== LOC100817154, Uroporphyrinogen decarboxylase in Glycine max [I1LMX6] ==

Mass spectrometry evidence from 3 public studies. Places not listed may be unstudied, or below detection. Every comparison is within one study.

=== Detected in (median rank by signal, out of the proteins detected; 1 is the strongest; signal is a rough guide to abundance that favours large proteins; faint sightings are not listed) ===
  leaf; rank 920 of 7200 (1 study)
  root; rank 3300 of 5500 (1 study)

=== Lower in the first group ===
  leaves of soybean plants (Glycine max) | Tetranychus urticae infestation (21 days) vs not infested | quantified only in control 21 days (n=3)
  roots including hypocotyl of 4-day-old soybean seedlings, flooding-tolerant mutant line | flooding (2 days) vs non-flooded, in mutant line | 2× (n=3)